== Uncharacterized protein (VIT_09s0002g02330), Vitis vinifera ==

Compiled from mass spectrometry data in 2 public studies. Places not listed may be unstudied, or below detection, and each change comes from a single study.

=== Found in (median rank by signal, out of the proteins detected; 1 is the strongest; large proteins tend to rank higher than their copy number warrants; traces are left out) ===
  berry mesocarp | no. 400 of 1400 (1 study)
  leaf | no. 820 of 2900 (1 study)
  leaf (Vitis vinifera with Grapevine red blotch virus) | no. 840 of 3000 (1 study)
  leaf petiole | no. 1100 of 3900 (1 study)
  young leaf (Vitis vinifera with Grapevine red blotch virus) | no. 1200 of 2400 (1 study)
  young leaf | no. 1200 of 2400 (1 study)
  leaf petiole (Vitis vinifera with Grapevine red blotch virus) | no. 1600 of 4000 (1 study)

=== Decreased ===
  berry mesocarp of Niagara Rosada grapevine | veraison vs pre-veraison | 1.9-fold (n=3)
  berry mesocarp of Niagara Rosada grapevine | post-veraison vs pre-veraison | 2.7-fold (n=3)